# ccoO1, Cytochrome c oxidase, cbb3-type, CcoO subunit, Pseudomonas aeruginosa [Q9I3G4]

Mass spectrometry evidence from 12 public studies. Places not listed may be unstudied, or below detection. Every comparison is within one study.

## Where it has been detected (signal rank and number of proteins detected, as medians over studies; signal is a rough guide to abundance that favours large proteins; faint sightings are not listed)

cultured cells (Pseudomonas aeruginosa with Pseudomonas phage WCHPA-P1) | #62 of 3400 (1 study)
cultured cells | #460 of 3100 (8 studies, middle half 330 to 570)
cultured cells (Pseudomonas aeruginosa with Pseudomonas phage phiKZ) | #620 of 3000 (2 studies, 280 to 960)

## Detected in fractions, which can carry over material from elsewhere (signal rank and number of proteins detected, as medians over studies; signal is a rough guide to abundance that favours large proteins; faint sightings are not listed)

cultured cells, extracellular vesicles | #140 of 1200 (1 study)
cultured cells, soluble fraction | #530 of 2200 (1 study)

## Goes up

Pseudomonas aeruginosa clinical isolate LESB58 grown in cation-adjusted Mueller-Hinton broth | carbenicillin (4 h) vs untreated 4 h control | 1.9x (n=4)